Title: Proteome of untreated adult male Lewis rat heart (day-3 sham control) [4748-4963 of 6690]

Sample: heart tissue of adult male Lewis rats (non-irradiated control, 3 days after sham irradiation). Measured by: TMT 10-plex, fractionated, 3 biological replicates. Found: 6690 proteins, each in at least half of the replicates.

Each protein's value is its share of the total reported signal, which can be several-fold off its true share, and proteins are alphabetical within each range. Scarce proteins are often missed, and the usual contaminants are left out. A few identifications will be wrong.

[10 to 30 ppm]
Aaas (Achalasia, adrenocortical insufficiency, alacrimia (Allgrove, triple-A) (Predicted), isoform CRA_a)
Actr3b (ARP3 actin-related protein 3 homolog B)
Adam15 (Disintegrin and metalloproteinase domain-containing protein 15)
Adamtsl5 (ADAMTS-like 5)
Adi1 (Acireductone dioxygenase)
Agap3 (ArfGAP with GTPase domain, ankyrin repeat and PH domain 3)
Alg13 (UDP-N-acetylglucosamine transferase subunit ALG13)
Arhgap26 (Rho GTPase activating protein 26 (Predicted))
Arid1b (AT-rich interaction domain 1B)
Arrb2 (Beta-arrestin-2)
Ass1 (Argininosuccinate synthase)
Atf7 (Atf7 protein)
Atg5 (Autophagy protein 5)
Atp23 (Mitochondrial inner membrane protease ATP23)
Bloc1s3 (Biogenesis of lysosome-related organelles complex 1 subunit 3)
Borcs5 (BLOC-1-related complex subunit 5)
Brd3 (Bromodomain containing 3 (Predicted), isoform CRA_b)
C1d (C1D nuclear receptor co-repressor)
Calcrl (Calcitonin gene-related peptide type 1 receptor)
Camsap1 (Calmodulin-regulated spectrin-associated protein 1)
Capn5 (Calpain-5)
Casp9 (Caspase 9, isoform CRA_a)
Casz1 (Castor zinc finger 1)
Cbl (Cbl proto-oncogene)
Cdk6 (Cyclin-dependent kinase 6)
Chmp7 (CHMP family, member 7 (Predicted), isoform CRA_a)
Chuk (Conserved helix-loop-helix ubiquitous kinase)
Cldnd1 (Claudin domain containing 1, isoform CRA_b)
Commd1 (Commd1 protein)
Commd10 (COMM domain containing 10, isoform CRA_a)
Commd8 (COMM domain containing 8 (Predicted), isoform CRA_a)
Cops7b (COP9 (Constitutive photomorphogenic) homolog, subunit 7b (Arabidopsis thaliana) (Predicted), isoform CRA_b)
Corin (Atrial natriuretic peptide-converting enzyme)
Crmp1 (Dihydropyrimidinase-related protein 1)
Crot (Carnitine O-octanoyltransferase)
Cryzl1 (Crystallin zeta-like 1)
Ctbp2 (C-terminal-binding protein 2)
Ctsz (Cathepsin Z)
Cuta (Protein CutA)
Cybb (Cytochrome b-245 beta chain)
Cyp4v2 (Cytochrome P450 4V2)
Ddc (Aromatic-L-amino-acid decarboxylase)
Derl2 (Derlin)
Dgkh (Diacylglycerol kinase)
Dhrs13 (Dehydrogenase/reductase 13)
Dip2a (Disco-interacting protein 2 homolog A)
Dipk1b (Divergent protein kinase domain 1B)
Dmap1 (DNA methyltransferase 1-associated protein 1)
Dnph1 (5-hydroxymethyl-dUMP N-hydrolase)
Dopey2 (Dopey family member 2)
Dpagt1 (Dolichyl-phosphate (UDP-N-acetylglucosamine) N-acetylglucosaminephosphotransferase 1 (GlcNAc-1-P transferase))
Dpf2 (D4, zinc and double PHD fingers family 2 (Predicted))
Dph6 (Diphthine--ammonia ligase)
Exosc6 (Exosome component 6)
F11 (Coagulation factor XI)
Fam98c (Family with sequence similarity 98, member C)
Fmr1 (Synaptic functional regulator FMR1)
Fstl1 (Follistatin-related protein 1)
Galc (Galactosylceramidase)
Gamt (Guanidinoacetate N-methyltransferase)
Gemin4 (Gem (nuclear organelle)-associated protein 4)
Gid8
Gnl2 (Nucleolar GTP-binding protein 2)
Golga7 (Golgin subfamily A member 7)
Gpc6 (Glypican 6)
Gpm6a (Neuronal membrane glycoprotein M6-a)
Gtf3c4 (General transcription factor IIIC subunit 4)
Gvin1 (GTPase, very large interferon-inducible 1)
Habp2 (Factor VII-activating protease)
Higd1a (HIG1 domain family member 1A, mitochondrial)
Higd2al1 (HIG1 hypoxia inducible domain family, member 2A-like 1)
Hmgb3 (Hmgb3 protein)
Igfbp5 (Insulin-like growth factor-binding protein 5)
Ighm (Immunoglobulin heavy constant epsilon)
Ints13 (Integrator complex subunit 13)
Ireb2 (Iron-responsive element-binding protein 2)
Jpt2 (Jupiter microtubule associated homolog 2)
Kcnj3 (G protein-activated inward rectifier potassium channel 1)
Kcnj5 (G protein-activated inward rectifier potassium channel 4)
Kdr (Vascular endothelial growth factor receptor 2)
Klhl9 (Kelch-like 9 (Drosophila))
Larp1b (La ribonucleoprotein domain family, member 1B)
Ldlrap1 (Low density lipoprotein receptor adapter protein 1)
Lgalsl (Galectin)
LOC100909732 (Protein FAM122B-like)
LOC688286 (Similar to threonine aldolase 1)
Lysmd1 (LysM and putative peptidoglycan-binding domain-containing protein 1)
Man1a2 (alpha-1,2-Mannosidase)
Man2a1 (Alpha-mannosidase 2)
Map7 (Microtubule-associated protein 7)
Mbl2 (Mannose-binding protein C)
Mocs1 (Molybdenum cofactor synthesis 1)
Mpdu1 (Mannose-P-dolichol utilization defect 1)
Mrpl35 (Mitochondrial ribosomal protein L35)
Mrps14 (Mitochondrial ribosomal protein S14)
Mrvi1 (MRV integration site 1 homolog (Mouse) (Predicted), isoform CRA_b)
Mtfmt (Methionyl-tRNA formyltransferase, mitochondrial)
Mtmr3 (Myotubularin-related protein 3)
Mtss1 (MTSS1, I-BAR domain-containing)
Mx1 (Interferon-induced GTP-binding protein Mx1)
Mxra7 (Matrix-remodeling-associated 7)
Myo10 (Unconventional myosin-X)
Myo5a (Unconventional myosin-Va)
Nagk (N-acetyl-D-glucosamine kinase)
Ncbp1 (Nuclear cap-binding protein subunit 1)
Ncbp3 (Nuclear cap-binding subunit 3)
Nck2 (Cytoplasmic protein)
Ncs1 (Neuronal calcium sensor 1)
Ndfip1 (NEDD4 family-interacting protein 1)
Nedd1 (Neural precursor cell-expressed, developmentally down-regulated 1)
Nol7 (Nucleolar protein 7)
Npc1 (NPC intracellular cholesterol transporter 1)
Nrbp1 (Nuclear receptor binding protein)
Ntn4 (Netrin 4)
Osbp2 (Oxysterol-binding protein)
Osbpl2 (Oxysterol-binding protein)
P20767 (Ig lambda-2 chain C region)
Pcbd1 (Pterin-4-alpha-carbinolamine dehydratase)
Pcnp (PEST proteolytic signal-containing nuclear protein)
Pdgfra (Platelet-derived growth factor receptor alpha)
Pdia5 (Protein disulfide-isomerase A5)
Pef1 (Peflin)
Pelp1 (Proline-, glutamic acid- and leucine-rich protein 1)
Pes1 (Pescadillo homolog)
Pex12 (Peroxisome assembly protein 12)
Pex2 (Peroxisome biogenesis factor 2)
Pgs1 (CDP-diacylglycerol--glycerol-3-phosphate 3-phosphatidyltransferase)
Phaf1 (Phagosome assembly factor 1)
Phax (Phosphorylated adapter RNA export protein)
Phlda1 (Pleckstrin homology-like domain family A member 1)
Pi4kb (Phosphatidylinositol 4-kinase beta)
Pigu (GPI-anchor transamidase component PIGU)
Pik3c3 (Phosphatidylinositol 3-kinase catalytic subunit type 3)
Pik3cb (Phosphatidylinositol 4,5-bisphosphate 3-kinase catalytic subunit beta isoform)
Pik3ip1 (Phosphoinositide-3-kinase-interacting protein 1)
Plekhf2 (Pleckstrin homology and FYVE domain-containing 2)
Plp1 (Myelin proteolipid protein)
Plxna2 (Plexin A2)
Polr2j (Polymerase (RNA) II (DNA directed) polypeptide J (Predicted))
Pom121 (Nuclear envelope pore membrane protein POM 121)
Pomt1 (Protein O-mannosyl-transferase 1)
Ppan (Peter pan homolog (Drosophila))
Ppic (Peptidyl-prolyl cis-trans isomerase)
Ppil2 (Peptidylprolyl isomerase (Cyclophilin)-like 2)
Ppm1e (Protein phosphatase 1E)
Ppp4r1 (Serine/threonine-protein phosphatase 4 regulatory subunit 1)
Prkch (Protein kinase C eta type)
Prkd2 (Serine/threonine-protein kinase D2)
Prxl2b (Prostamide/prostaglandin F synthase)
Ptma (Prothymosin alpha)
Ptpn14 (Tyrosine-protein phosphatase non-receptor type)
Pxmp4 (Peroxisomal membrane protein 4)
Q4G008 (Uncharacterized protein KIAA0930 homolog)
Q4QQT5 (Probable isocitrate dehydrogenase [NAD] gamma 2, mitochondrial)
Q8CJD2 (Guanylyl cyclase alpha 1 subunit)
Q9EPT7 (Prothrombinase FGL2)
Rab31 (Ras-related protein Rab-31)
Rab32 (RAB32, member RAS oncogene family)
Rbm5 (RNA-binding protein 5)
Rcor1 (REST corepressor 1)
RGD1307100 (Similar to RIKEN cDNA D630029K19)
RGD735065 (Similar to GI:13385412-like protein splice form I)
Rgma (RGM domain family, member A (Predicted), isoform CRA_a)
Rint1 (RAD50 interactor 1)
Rps6ka4 (Ribosomal protein S6 kinase)
Rrp15 (RRP15-like protein)
Rrs1 (Ribosome biogenesis regulatory protein homolog)
Sash1 (SAM and SH3 domain-containing 1)
Sdhaf3 (Succinate dehydrogenase assembly factor 3, mitochondrial)
Sdhaf4 (RCG43539, isoform CRA_a)
Selenom (Selenoprotein M)
Selenon (Selenoprotein N)
Setd6 (N-lysine methyltransferase SETD6)
Sgce (Epsilon-sarcoglycan)
Slc25a23 (Solute carrier family 25 member 23)
Slc2a3 (Solute carrier family 2 (Facilitated glucose transporter), member 3)
Slc44a1 (CDW92 antigen, isoform CRA_b)
Slc9a8 (Sodium/hydrogen exchanger 8)
Smad1 (Mothers against decapentaplegic homolog)
Smad2 (Mothers against decapentaplegic homolog)
Smim13 (Small integral membrane protein 13)
Sms (Spermine synthase)
Spg21 (Maspardin)
Srd5a3 (Polyprenal reductase)
Tarbp2 (RISC-loading complex subunit TARBP2)
Tbc1d23 (TBC1 domain family, member 23)
Tdrd7 (Tudor domain-containing protein 7)
Tex264 (Testis expressed gene 264 homolog (Mouse), isoform CRA_a)
Tgfbrap1 (Transforming growth factor, beta receptor-associated protein 1)
Tmem135 (Transmembrane protein 135)
Tmem189 (Tmem189 protein)
Tmem87a (Transmembrane protein 87A)
Tnfaip8 (TNF alpha-induced protein 8)
Traf3 (Tnf receptor-associated factor 3)
Tram1 (Translocating chain-associated membrane protein 1)
TSN3 (Tensin3)
Txnip (Thioredoxin-interacting protein)
Ube2f (NEDD8-conjugating enzyme UBE2F)
Ube2j1 (Ubiquitin-conjugating enzyme E2, J1)
Ubl3 (Ubiquitin-like protein 3)
Ubr5 (E3 ubiquitin-protein ligase UBR5)
Uck1 (Uridine-cytidine kinase)
Uhrf1bp1 (UHRF1-binding protein 1)
Unc119 (Protein unc-119 homolog A)
Unc45a (Protein unc-45 homolog A)
Uvrag (Similar to UV radiation resistance associated, isoform CRA_d)
Vps26c (DSCR3 arrestin fold containing)
Washc1 (WASH complex subunit 1)
Wdr59 (WD repeat domain 59)
Wdr92 (RCG23253, isoform CRA_a)
Wwp1 (E3 ubiquitin-protein ligase)
Wwp2 (E3 ubiquitin-protein ligase)
Zc3hav1 (Zinc finger CCCH-type antiviral protein 1)
Zfyve19 (Similar to Zinc finger, FYVE domain containing 19)
Zfyve9 (Zinc finger FYVE domain-containing protein)
Zmiz1 (Retinoic acid induced 17 (Predicted))